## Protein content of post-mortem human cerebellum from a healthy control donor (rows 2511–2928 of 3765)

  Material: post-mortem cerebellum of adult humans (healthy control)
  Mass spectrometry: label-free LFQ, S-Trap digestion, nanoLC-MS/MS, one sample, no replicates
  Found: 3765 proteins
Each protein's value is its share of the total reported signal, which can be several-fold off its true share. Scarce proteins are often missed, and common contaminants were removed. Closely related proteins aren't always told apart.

SF3B5 (Splicing factor 3B subunit 5): 19 ppm; MMS19 (MMS19 nucleotide excision repair protein homolog): 19 ppm; GAPVD1 (GTPase-activating protein and VPS9 domain-containing protein 1): 19 ppm; ABHD12 (Lysophosphatidylserine lipase ABHD12): 19 ppm; DPP3 (Dipeptidyl peptidase 3): 19 ppm; SEL1L (Protein sel-1 homolog 1): 19 ppm; ABCF2 (ATP-binding cassette sub-family F member 2): 19 ppm; NUP205 (Nuclear pore complex protein Nup205): 19 ppm; SSR4 (Translocon-associated protein subunit delta): 19 ppm; LMAN2L (VIP36-like protein): 19 ppm; WDR82 (WD repeat-containing protein 82): 19 ppm; VPS53 (Vacuolar protein sorting-associated protein 53 homolog): 19 ppm; CCDC6 (Coiled-coil domain-containing protein 6): 19 ppm; CLPP (ATP-dependent Clp protease proteolytic subunit, mitochondrial): 19 ppm; EIF5B (Eukaryotic translation initiation factor 5B): 19 ppm; ELMO2 (Engulfment and cell motility protein 2): 19 ppm.
RANGAP1 (Ran GTPase-activating protein 1): 19 ppm; VTI1B (Vesicle transport through interaction with t-SNAREs homolog 1B): 18 ppm; COQ7 (NADPH-dependent 3-demethoxyubiquinone 3-hydroxylase, mitochondrial): 18 ppm; ARMT1 (Damage-control phosphatase ARMT1): 18 ppm; GPRC5B (G-protein coupled receptor family C group 5 member B): 18 ppm; GUCY1A2 (Guanylate cyclase soluble subunit alpha-2): 18 ppm; LRRC40 (Leucine-rich repeat-containing protein 40): 18 ppm; SPARCL1 (SPARC-like protein 1): 18 ppm; POLR2B (DNA-directed RNA polymerase II subunit RPB2): 18 ppm; CHCHD4 (Mitochondrial intermembrane space import and assembly protein 40): 18 ppm; SCD5 (Stearoyl-CoA desaturase 5): 18 ppm; CPNE2 (Copine-2): 18 ppm; SOD3 (Extracellular superoxide dismutase [Cu-Zn]): 18 ppm; ACSF3 (Malonate--CoA ligase ACSF3, mitochondrial): 18 ppm; S100A1 (Protein S100-A1): 18 ppm; LUZP1 (Leucine zipper protein 1): 18 ppm.
LINGO1 (Leucine-rich repeat and immunoglobulin-like domain-containing nogo receptor-interacting protein 1): 18 ppm; USP4 (Ubiquitin carboxyl-terminal hydrolase 4): 18 ppm; MTARC2 (Mitochondrial amidoxime reducing component 2): 18 ppm; SRC (Proto-oncogene tyrosine-protein kinase Src): 18 ppm; HNRNPF (Heterogeneous nuclear ribonucleoprotein F): 18 ppm; RAP2A (Ras-related protein Rap-2a): 18 ppm; FAHD2A (Oxaloacetate tautomerase FAHD2A, mitochondrial): 18 ppm; NCALD (Neurocalcin-delta): 18 ppm; XPOT (Exportin-T): 18 ppm; ELAVL2 (ELAV-like protein 2): 18 ppm; HSPA12B (Heat shock 70 kDa protein 12B): 18 ppm; WRNIP1 (ATPase WRNIP1): 18 ppm; STK38L (Serine/threonine-protein kinase 38-like): 18 ppm; NASP (Nuclear autoantigenic sperm protein): 17 ppm; MRPL9 (Large ribosomal subunit protein bL9m): 17 ppm; CACNG2/CACNG3 (Voltage-dependent calcium channel gamma-2 subunit): 17 ppm.
LAMTOR1 (Ragulator complex protein LAMTOR1): 17 ppm; RALGAPB (Ral GTPase-activating protein subunit beta): 17 ppm; GSDME (Gasdermin-E): 17 ppm; ISYNA1 (Inositol-3-phosphate synthase 1): 17 ppm; CARM1 (Histone-arginine methyltransferase CARM1): 17 ppm; TTYH3 (Protein tweety homolog 3): 17 ppm; KAT7 (Histone acetyltransferase KAT7): 17 ppm; CD38 (ADP-ribosyl cyclase/cyclic ADP-ribose hydrolase 1): 17 ppm; HDAC11 (Histone deacetylase 11): 17 ppm; GCA (Grancalcin): 17 ppm; LIMA1 (LIM domain and actin-binding protein 1): 17 ppm; OPLAH (5-oxoprolinase): 17 ppm; UBLCP1 (Ubiquitin-like domain-containing CTD phosphatase 1): 17 ppm; RGS6 (Regulator of G-protein signaling 6): 17 ppm; PLRG1 (Pleiotropic regulator 1): 17 ppm; SMAP1 (Stromal membrane-associated protein 1): 17 ppm.
GRIA3 (Glutamate receptor 3): 17 ppm; MARK3 (MAP/microtubule affinity-regulating kinase 3): 17 ppm; GDPD1 (Lysophospholipase D GDPD1): 17 ppm; PPP6R2 (Serine/threonine-protein phosphatase 6 regulatory subunit 2): 17 ppm; FAM98A (Protein FAM98A): 17 ppm; SDCBP (Syntenin-1): 17 ppm; SLC25A13 (Electrogenic aspartate/glutamate antiporter SLC25A13, mitochondrial): 17 ppm; PPP1CA (Serine/threonine-protein phosphatase PP1-alpha catalytic subunit): 17 ppm; NT5E (5'-nucleotidase): 17 ppm; PARVA (Alpha-parvin): 17 ppm; SNRPB2 (U2 small nuclear ribonucleoprotein B''): 17 ppm; MRPL37 (Large ribosomal subunit protein mL37): 17 ppm; PXK (PX domain-containing protein kinase-like protein): 17 ppm; POLR2A (DNA-directed RNA polymerase II subunit RPB1): 17 ppm; CDV3 (Protein CDV3 homolog): 17 ppm; HSD17B11 (Estradiol 17-beta-dehydrogenase 11): 17 ppm.
BAX (Apoptosis regulator BAX): 17 ppm; ARPP19 (cAMP-regulated phosphoprotein 19): 17 ppm; MRPS18B (Small ribosomal subunit protein mS40): 17 ppm; FXN (Frataxin, mitochondrial): 17 ppm; FSD1L (FSD1-like protein): 17 ppm; CLSTN1 (Calsyntenin-1): 16 ppm; PLD3 (5'-3' exonuclease PLD3): 16 ppm; EXOC2 (Exocyst complex component 2): 16 ppm; ISOC1 (Isochorismatase domain-containing protein 1): 16 ppm; CAD (Multifunctional protein CAD): 16 ppm; SLC25A24 (Mitochondrial adenyl nucleotide antiporter SLC25A24): 16 ppm; UBA3 (NEDD8-activating enzyme E1 catalytic subunit): 16 ppm; TGM2 (Protein-glutamine gamma-glutamyltransferase 2): 16 ppm; SCG2 (Secretogranin-2): 16 ppm; PPP2R5B (Serine/threonine-protein phosphatase 2A 56 kDa regulatory subunit beta isoform): 16 ppm; NRBP1 (Nuclear receptor-binding protein): 16 ppm.
EVL (Ena/VASP-like protein): 16 ppm; PDPK1/PDPK2P (3-phosphoinositide-dependent protein kinase 1): 16 ppm; SELENOH (Selenoprotein H): 16 ppm; DNAJC7 (DnaJ homolog subfamily C member 7): 16 ppm; PFDN6 (Prefoldin subunit 6): 16 ppm; ZRANB2 (Zinc finger Ran-binding domain-containing protein 2): 16 ppm; ACSL1 (Long-chain-fatty-acid--CoA ligase 1): 16 ppm; KIF5A (Kinesin heavy chain isoform 5A): 16 ppm; NPTX1 (Neuronal pentraxin-1): 16 ppm; GGA1 (ADP-ribosylation factor-binding protein GGA1): 16 ppm; SERPINC1 (Antithrombin-III): 16 ppm; SEC23IP (SEC23-interacting protein): 16 ppm; TXNDC5 (Thioredoxin domain-containing protein 5): 16 ppm; ASPSCR1 (Tether containing UBX domain for GLUT4): 16 ppm; NCLN (BOS complex subunit NCLN): 16 ppm; RBX1 (E3 ubiquitin-protein ligase RBX1): 16 ppm.
ACTR1B (Beta-centractin): 16 ppm; ADGRL1 (Adhesion G protein-coupled receptor L1): 16 ppm; NOLC1 (Nucleolar and coiled-body phosphoprotein 1): 16 ppm; RER1 (Protein RER1): 16 ppm; ADAM23 (Disintegrin and metalloproteinase domain-containing protein 23): 16 ppm; GGA3 (ADP-ribosylation factor-binding protein GGA3): 16 ppm; HM13 (Signal peptide peptidase): 16 ppm; SRM (Spermidine synthase): 16 ppm; TNPO2 (Transportin-2): 16 ppm; SCG3 (Secretogranin-3): 16 ppm; DCN (Decorin): 15 ppm; TBCE (Tubulin-specific chaperone E): 15 ppm; SLC25A18 (Mitochondrial glutamate carrier 2): 15 ppm; MRPS22 (Small ribosomal subunit protein mS22): 15 ppm; SLC9A6 (Sodium/hydrogen exchanger 6): 15 ppm; MAPK9 (Mitogen-activated protein kinase 9): 15 ppm.
REPS2 (RalBP1-associated Eps domain-containing protein 2): 15 ppm; AGO1 (Protein argonaute-1): 15 ppm; C6orf136 (Uncharacterized protein C6orf136): 15 ppm; TMED9 (Transmembrane emp24 domain-containing protein 9): 15 ppm; CLYBL (Citramalyl-CoA lyase, mitochondrial): 15 ppm; STK11 (Serine/threonine-protein kinase STK11): 15 ppm; PRKAR1B (cAMP-dependent protein kinase type I-beta regulatory subunit): 15 ppm; TMEM87A (Transmembrane protein 87A): 15 ppm; CDK5RAP3 (CDK5 regulatory subunit-associated protein 3): 15 ppm; APLP1 (Amyloid beta precursor like protein 1): 15 ppm; FLII (Protein flightless-1 homolog): 15 ppm; AKR1C2 (Aldo-keto reductase family 1 member C2): 15 ppm; TSPAN15 (Tetraspanin-15): 15 ppm; NOL3 (Nucleolar protein 3): 15 ppm; PGM3 (Phosphoacetylglucosamine mutase): 15 ppm; STRADA (STE20-related kinase adapter protein alpha): 15 ppm.
PPIL1 (Peptidyl-prolyl cis-trans isomerase-like 1): 15 ppm; YTHDC1 (YTH domain-containing protein 1): 15 ppm; PCIF1 (mRNA (2'-O-methyladenosine-N(6)-)-methyltransferase): 15 ppm; VCPIP1 (Deubiquitinating protein VCPIP1): 15 ppm; CTBP2 (C-terminal-binding protein 2): 15 ppm; NTRK3 (NT-3 growth factor receptor): 15 ppm; TNKS1BP1 (182 kDa tankyrase-1-binding protein): 15 ppm; CHMP1A (Charged multivesicular body protein 1a): 15 ppm; SSTR2 (Somatostatin receptor type 2): 15 ppm; SMAP (Small acidic protein): 15 ppm; DCAKD (Dephospho-CoA kinase domain-containing protein): 15 ppm; ALG13 (UDP-N-acetylglucosamine transferase subunit ALG13): 15 ppm; PAPSS1 (Bifunctional 3'-phosphoadenosine 5'-phosphosulfate synthase 1): 15 ppm; HOOK3 (Protein Hook homolog 3): 15 ppm; KAZN (Kazrin): 15 ppm; HECW2 (E3 ubiquitin-protein ligase HECW2): 15 ppm.
AARSD1 (Alanyl-tRNA editing protein Aarsd1): 15 ppm; ACTR10 (Actin-related protein 10): 15 ppm; EIF2B4 (Translation initiation factor eIF2B subunit delta): 15 ppm; LIPE (Hormone-sensitive lipase): 15 ppm; NUDCD2 (NudC domain-containing protein 2): 15 ppm; ARFGEF2 (Brefeldin A-inhibited guanine nucleotide-exchange protein 2): 15 ppm; MYL9 (Myosin regulatory light polypeptide 9): 15 ppm; F8A1 (40-kDa huntingtin-associated protein): 14 ppm; SCO2 (Protein SCO2 homolog, mitochondrial): 14 ppm; RBFOX3/RBFOX2 (RNA binding protein fox-1 homolog 3): 14 ppm; PRPSAP1 (Phosphoribosyl pyrophosphate synthase-associated protein 1): 14 ppm; PCK2 (Phosphoenolpyruvate carboxykinase [GTP], mitochondrial): 14 ppm; HBS1L (HBS1-like protein): 14 ppm; TRNT1 (CCA tRNA nucleotidyltransferase 1, mitochondrial): 14 ppm; PLEKHA1 (Pleckstrin homology domain-containing family A member 1): 14 ppm; LGALS3BP (Galectin-3-binding protein): 14 ppm.
TRAPPC6B (Trafficking protein particle complex subunit 6B): 14 ppm; HLA-DRA (HLA class II histocompatibility antigen, DR alpha chain): 14 ppm; S100A11 (Protein S100-A11): 14 ppm; PDE4B (3',5'-cyclic-AMP phosphodiesterase 4B): 14 ppm; ENSA (Alpha-endosulfine): 14 ppm; CC2D1A (Coiled-coil and C2 domain-containing protein 1A): 14 ppm; BSDC1 (BSD domain-containing protein 1): 14 ppm; ARPC5 (Actin-related protein 2/3 complex subunit 5): 14 ppm; ATOX1 (Copper transport protein ATOX1): 14 ppm; OSTF1 (Osteoclast-stimulating factor 1): 14 ppm; WDR48 (WD repeat-containing protein 48): 14 ppm; CRTAC1 (Cartilage acidic protein 1): 14 ppm; ATPAF1 (ATP synthase mitochondrial F1 complex assembly factor 1): 14 ppm; GFM1 (Elongation factor G, mitochondrial): 14 ppm; AKT3 (RAC-gamma serine/threonine-protein kinase): 14 ppm; MTSS1 (Protein MTSS 1): 14 ppm.
HLA-C (HLA class I histocompatibility antigen, C alpha chain): 14 ppm; PYCR3 (Pyrroline-5-carboxylate reductase 3): 14 ppm; NCSTN (Nicastrin): 14 ppm; ADAM11 (Disintegrin and metalloproteinase domain-containing protein 11): 14 ppm; NUMBL (Numb-like protein): 14 ppm; SCAMP3 (Secretory carrier-associated membrane protein 3): 14 ppm; SEMA4D (Semaphorin-4D): 14 ppm; UBTD2/UBTD1 (Ubiquitin domain-containing protein 2): 14 ppm; WDR45 (WD repeat domain phosphoinositide-interacting protein 4): 14 ppm; PLCL1 (Inactive phospholipase C-like protein 1): 14 ppm; EHD4 (EH domain-containing protein 4): 14 ppm; SKIC8 (Superkiller complex protein 8): 14 ppm; GTPBP1 (GTP-binding protein 1): 14 ppm; LRRFIP2 (Leucine-rich repeat flightless-interacting protein 2): 14 ppm; MTA1 (Metastasis-associated protein MTA1): 14 ppm; NES (Nestin): 14 ppm.
MOB4 (MOB-like protein phocein): 14 ppm; TUBB2A (Tubulin beta-2A chain): 14 ppm; EXOG (Nuclease EXOG, mitochondrial): 14 ppm; POLDIP3 (Polymerase delta-interacting protein 3): 14 ppm; CYGB (Cytoglobin): 14 ppm; HMGCS1 (Hydroxymethylglutaryl-CoA synthase, cytoplasmic): 14 ppm; PHF5A (PHD finger-like domain-containing protein 5A): 14 ppm; SMARCA2 (SWI/SNF-related matrix-associated actin-dependent regulator of chromatin subfamily A member 2): 14 ppm; CCZ1/CCZ1B (Vacuolar fusion protein CCZ1 homolog): 13 ppm; UFD1 (Ubiquitin recognition factor in ER-associated degradation protein 1): 13 ppm; DIP2C (Disco-interacting protein 2 homolog C): 13 ppm; COQ3 (Ubiquinone biosynthesis O-methyltransferase, mitochondrial): 13 ppm; TFRC (Transferrin receptor protein 1): 13 ppm; LAMP2 (Lysosome-associated membrane glycoprotein 2): 13 ppm; D2HGDH (D-2-hydroxyglutarate dehydrogenase, mitochondrial): 13 ppm; PIR (Pirin): 13 ppm.
DGKG (Diacylglycerol kinase gamma): 13 ppm; NARS2 (Asparaginyl-tRNA synthetase): 13 ppm; SUPT5H (Transcription elongation factor SPT5): 13 ppm; RAB33B (Ras-related protein Rab-33B): 13 ppm; NPEPL1 (Probable aminopeptidase NPEPL1): 13 ppm; CPEB3/CPEB2 (Cytoplasmic polyadenylation element-binding protein 3): 13 ppm; ZBTB18 (Zinc finger and BTB domain-containing protein 18): 13 ppm; SRSF3 (Serine/arginine-rich splicing factor 3): 13 ppm; PLCB3 (1-phosphatidylinositol 4,5-bisphosphate phosphodiesterase beta-3): 13 ppm; SMARCE1 (SWI/SNF-related matrix-associated actin-dependent regulator of chromatin subfamily E member 1): 13 ppm; DPP7 (Dipeptidyl peptidase 2): 13 ppm; ABLIM3 (Actin-binding LIM protein 3): 13 ppm; ARVCF (Splicing regulator ARVCF): 13 ppm; AAMDC (Mth938 domain-containing protein): 13 ppm; PRKG1 (cGMP-dependent protein kinase 1): 13 ppm; RAB33A (Ras-related protein Rab-33A): 13 ppm.
ENAH (Protein enabled homolog): 13 ppm; SCYL2 (SCY1-like protein 2): 13 ppm; SPRYD4 (SPRY domain-containing protein 4): 13 ppm; ENO3 (Beta-enolase): 13 ppm; PTK2 (Focal adhesion kinase 1): 13 ppm; TTC9 (Tetratricopeptide repeat protein 9A): 13 ppm; ERI3 (ERI1 exoribonuclease 3): 13 ppm; GABRB3 (Gamma-aminobutyric acid receptor subunit beta-3): 13 ppm; WDR77 (Methylosome protein WDR77): 13 ppm; PNMA2 (Paraneoplastic antigen Ma2): 13 ppm; CA14 (Carbonic anhydrase 14): 13 ppm; CAMSAP2 (Calmodulin-regulated spectrin-associated protein 2): 13 ppm; ITCH (E3 ubiquitin-protein ligase Itchy homolog): 13 ppm; GGT5 (Glutathione hydrolase 5 proenzyme): 13 ppm; XRN2 (5'-3' exoribonuclease 2): 13 ppm; DENR (Density-regulated protein): 13 ppm.
HIP1 (Huntingtin-interacting protein 1): 13 ppm; EPM2A (Laforin): 13 ppm; ARMCX3 (Armadillo repeat-containing X-linked protein 3): 13 ppm; MLYCD (Malonyl-CoA decarboxylase, mitochondrial): 13 ppm; USP10 (Ubiquitin carboxyl-terminal hydrolase 10): 13 ppm; CDC42EP1 (Cdc42 effector protein 1): 13 ppm; AP1S1 (AP-1 complex subunit sigma-1A): 13 ppm; ASL (Argininosuccinate lyase): 13 ppm; CERS1 (Ceramide synthase 1): 13 ppm; RPRD1B (Regulation of nuclear pre-mRNA domain-containing protein 1B): 13 ppm; AIMP2 (Aminoacyl tRNA synthase complex-interacting multifunctional protein 2): 13 ppm; MROH1 (Maestro heat-like repeat-containing protein family member 1): 13 ppm; VPS28 (Vacuolar protein sorting-associated protein 28 homolog): 13 ppm; TAF15 (TATA-binding protein-associated factor 2N): 13 ppm; PSME2 (Proteasome activator complex subunit 2): 13 ppm; STT3A (Dolichyl-diphosphooligosaccharide--protein glycosyltransferase subunit STT3A): 13 ppm.
RABGEF1 (Rab5 GDP/GTP exchange factor): 13 ppm; DFFA (DNA fragmentation factor subunit alpha): 12 ppm; GC (Vitamin D-binding protein): 12 ppm; APOB (Apolipoprotein B-100): 12 ppm; RABL3 (Rab-like protein 3): 12 ppm; CPPED1 (Serine/threonine-protein phosphatase CPPED1): 12 ppm; COL18A1 (Collagen alpha-1(XVIII) chain): 12 ppm; EIF3J (Eukaryotic translation initiation factor 3 subunit J): 12 ppm; NENF (Neudesin): 12 ppm; ABCB7 (Iron-sulfur clusters transporter ABCB7, mitochondrial): 12 ppm; PTGR3 (Prostaglandin reductase 3): 12 ppm; UBFD1 (Ubiquitin domain-containing protein UBFD1): 12 ppm; MB (Myoglobin): 12 ppm; LIMS1 (LIM and senescent cell antigen-like-containing domain protein 1): 12 ppm; FAF1 (FAS-associated factor 1): 12 ppm; FBXL18 (F-box/LRR-repeat protein 18): 12 ppm.
RRBP1 (Ribosome-binding protein 1): 12 ppm; PDLIM7 (PDZ and LIM domain protein 7): 12 ppm; MCRIP1 (Mapk-regulated corepressor-interacting protein 1): 12 ppm; TIGAR (Fructose-2,6-bisphosphatase TIGAR): 12 ppm; SPOCK2 (Testican-2): 12 ppm; CRIP1 (Cysteine-rich protein 1): 12 ppm; FAM171A2 (Protein FAM171A2): 12 ppm; VPS33B (Vacuolar protein sorting-associated protein 33B): 12 ppm; VWF (von Willebrand factor): 12 ppm; CPSF3 (Cleavage and polyadenylation specificity factor subunit 3): 12 ppm; OSBPL8 (Oxysterol-binding protein-related protein 8): 12 ppm; COL3A1 (Collagen alpha-1(III) chain): 12 ppm; TRA2A (Transformer-2 protein homolog alpha): 12 ppm; QNG1 (Queuosine 5'-phosphate N-glycosylase/hydrolase): 12 ppm; ILKAP (Integrin-linked kinase-associated serine/threonine phosphatase 2C): 12 ppm; DPM1 (Dolichol-phosphate mannosyltransferase subunit 1): 12 ppm.
LRSAM1 (E3 ubiquitin-protein ligase LRSAM1): 12 ppm; CD63 (CD63 antigen): 12 ppm; NCKIPSD (NCK-interacting protein with SH3 domain): 12 ppm; PRRT3 (Proline-rich transmembrane protein 3): 12 ppm; CTNNA3 (Catenin alpha-3): 12 ppm; BOLA3 (BolA-like protein 3): 12 ppm; RABGAP1L (Rab GTPase-activating protein 1-like): 12 ppm; LGI4 (Leucine-rich repeat LGI family member 4): 12 ppm; AIDA (Axin interactor, dorsalization-associated protein): 12 ppm; TMEM106B (Transmembrane protein 106B): 12 ppm; KLC4 (Kinesin light chain 4): 12 ppm; UROD (Uroporphyrinogen decarboxylase): 12 ppm; OLFM3 (Noelin-3): 12 ppm; BCAS3 (BCAS3 microtubule associated cell migration factor): 12 ppm; TMCC2 (Transmembrane and coiled-coil domains protein 2): 12 ppm; CLVS1 (Clavesin-1): 12 ppm.
RAB9A (Ras-related protein Rab-9A): 12 ppm; SUMO1 (Small ubiquitin-related modifier 1): 12 ppm; ATRX (Transcriptional regulator ATRX): 11 ppm; ACSF2 (Medium-chain acyl-CoA ligase ACSF2, mitochondrial): 11 ppm; RPTOR (Regulatory-associated protein of mTOR): 11 ppm; SCYL1 (N-terminal kinase-like protein): 11 ppm; DKK3 (Dickkopf-related protein 3): 11 ppm; DCTN5 (Dynactin subunit 5): 11 ppm; FRRS1L (DOMON domain-containing protein FRRS1L): 11 ppm; G3BP1 (Ras GTPase-activating protein-binding protein 1): 11 ppm; TIMM21 (Mitochondrial import inner membrane translocase subunit Tim21): 11 ppm; CENPV (Centromere protein V): 11 ppm; SUMF2 (Inactive C-alpha-formylglycine-generating enzyme 2): 11 ppm; CCDC22 (Coiled-coil domain-containing protein 22): 11 ppm; CPT1C (Palmitoyl thioesterase CPT1C): 11 ppm; SCN4B (Sodium channel regulatory subunit beta-4): 11 ppm.
BRD3 (Bromodomain-containing protein 3): 11 ppm; SLC25A23 (Mitochondrial adenyl nucleotide antiporter SLC25A23): 11 ppm; VKORC1L1 (Vitamin K epoxide reductase complex subunit 1-like protein 1): 11 ppm; DHRS7B (Dehydrogenase/reductase SDR family member 7B): 11 ppm; FAM171B (Protein FAM171B): 11 ppm; MIEN1 (Migration and invasion enhancer 1): 11 ppm; AP3B1 (AP-3 complex subunit beta-1): 11 ppm; POLR2H (DNA-directed RNA polymerases I, II, and III subunit RPABC3): 11 ppm; PLXNA1 (Plexin-A1): 11 ppm; SNAP29 (Synaptosomal-associated protein 29): 11 ppm; SLCO3A1 (Solute carrier organic anion transporter family member 3A1): 11 ppm; DPY19L3 (Protein C-mannosyl-transferase DPY19L3): 11 ppm; MRPL48 (Large ribosomal subunit protein mL48): 11 ppm; ITPKB (Inositol-trisphosphate 3-kinase B): 11 ppm; HOGA1 (4-hydroxy-2-oxoglutarate aldolase, mitochondrial): 11 ppm; WNK1 (Serine/threonine-protein kinase WNK1): 11 ppm.
PRKCI (Protein kinase C iota type): 11 ppm; CTH (Cystathionine gamma-lyase): 11 ppm; TRIM25 (E3 ubiquitin/ISG15 ligase TRIM25): 11 ppm; METTL3 (N(6)-adenosine-methyltransferase catalytic subunit METTL3): 11 ppm; PHF2 (Lysine-specific demethylase PHF2): 11 ppm; ADI1 (Acireductone dioxygenase): 11 ppm; PELO (Protein pelota homolog): 11 ppm; VWA8 (von Willebrand factor A domain-containing protein 8): 11 ppm; ABRAXAS2 (BRISC complex subunit Abraxas 2): 11 ppm; UQCC2 (Ubiquinol-cytochrome c reductase complex assembly factor 2): 11 ppm; STAT5B/STAT5A (Signal transducer and activator of transcription 5B): 11 ppm; HDAC6 (Protein deacetylase HDAC6): 11 ppm; SLC30A1 (Proton-coupled zinc antiporter SLC30A1): 11 ppm; IGBP1 (Immunoglobulin-binding protein 1): 11 ppm; ZC3H18 (Zinc finger CCCH domain-containing protein 18): 11 ppm; CLMN (Calmin): 11 ppm.
SNAPIN (SNARE-associated protein Snapin): 11 ppm; UBE2A (Ubiquitin-conjugating enzyme E2 A): 11 ppm; ARHGAP21 (Rho GTPase-activating protein 21): 11 ppm; ATG2B (Autophagy-related protein 2 homolog B): 11 ppm; CARNS1 (Carnosine synthase 1): 11 ppm; STK32C (Serine/threonine-protein kinase 32C): 11 ppm; RSL1D1 (Ribosomal L1 domain-containing protein 1): 11 ppm; EPHX2 (Bifunctional epoxide hydrolase 2): 11 ppm; CAVIN3 (Caveolae-associated protein 3): 11 ppm; PLGRKT (Plasminogen receptor (KT)): 11 ppm; AAMP (Angio-associated migratory cell protein): 11 ppm; DHRS11 (Dehydrogenase/reductase SDR family member 11): 11 ppm; FXR2 (RNA-binding protein FXR2): 11 ppm; RRAGC/RRAGD (Ras-related GTP-binding protein C): 11 ppm; CMTM5 (CKLF-like MARVEL transmembrane domain-containing protein 5): 11 ppm; SMYD3 (Histone-lysine N-methyltransferase SMYD3): 11 ppm.
USP39 (Ubiquitin carboxyl-terminal hydrolase 39): 11 ppm; ATP5IF1 (ATPase inhibitor, mitochondrial): 11 ppm; MLST8 (Target of rapamycin complex subunit LST8): 11 ppm; BCAS2 (Pre-mRNA-splicing factor SPF27): 11 ppm; CHP1 (Calcineurin B homologous protein 1): 11 ppm; MTHFD1L (Monofunctional C1-tetrahydrofolate synthase, mitochondrial): 11 ppm; PPIL3 (Peptidyl-prolyl cis-trans isomerase-like 3): 11 ppm; ANKRD35 (Ankyrin repeat domain-containing protein 35): 11 ppm; SPHKAP (A-kinase anchor protein SPHKAP): 11 ppm; TMOD3 (Tropomodulin-3): 10 ppm; SLC17A6 (Vesicular glutamate transporter 2): 10 ppm; GLRX3 (Glutaredoxin-3): 10 ppm; PPP1R11 (E3 ubiquitin-protein ligase PPP1R11): 10 ppm; GATAD2B (Transcriptional repressor p66-beta): 10 ppm; MVK (Mevalonate kinase): 10 ppm; TNS1 (Tensin-1): 10 ppm.
COPS7B (COP9 signalosome complex subunit 7b): 10 ppm; PSD2 (PH and SEC7 domain-containing protein 2): 10 ppm; CYBC1 (Cytochrome b-245 chaperone 1): 10 ppm; CUL4A (Cullin-4A): 10 ppm; PTGR2 (Prostaglandin reductase 2): 10 ppm; TCP11L1 (T-complex protein 11-like protein 1): 10 ppm; SHPK (Sedoheptulokinase): 10 ppm; UBR1 (E3 ubiquitin-protein ligase UBR1): 10 ppm; RMDN1 (Regulator of microtubule dynamics protein 1): 10 ppm; FDX1 (Adrenodoxin, mitochondrial): 10 ppm; SCN1B (Sodium channel regulatory subunit beta-1): 10 ppm; SLC2A13 (Proton myo-inositol cotransporter): 10 ppm; SNX17 (Sorting nexin-17): 10 ppm; AKT1 (RAC-alpha serine/threonine-protein kinase): 10 ppm; SUOX (Sulfite oxidase, mitochondrial): 10 ppm; IFIT5 (Interferon-induced protein with tetratricopeptide repeats 5): 10 ppm.
MOB2 (MOB kinase activator 2): 10 ppm; DIS3 (Exosome complex exonuclease RRP44): 10 ppm.